Title: SCO1/SenC family protein (BP3734), Bordetella pertussis [Q7VT23]

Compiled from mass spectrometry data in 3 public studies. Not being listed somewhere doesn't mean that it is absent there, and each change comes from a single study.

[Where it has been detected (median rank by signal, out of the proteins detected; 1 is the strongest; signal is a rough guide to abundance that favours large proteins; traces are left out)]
  cultured cells — #610 of 1500 (3 studies, 570 to 920)

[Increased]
  Bordetella pertussis Tohama I cultured in Steiner-Scholte medium; hfq deletion vs wild type, both in iron-replete medium: 2.3-fold (n=4)
  Bordetella pertussis Tohama I cultured in Steiner-Scholte medium; hfq deletion vs wild type, both in iron-depleted medium: 1.7-fold (n=4)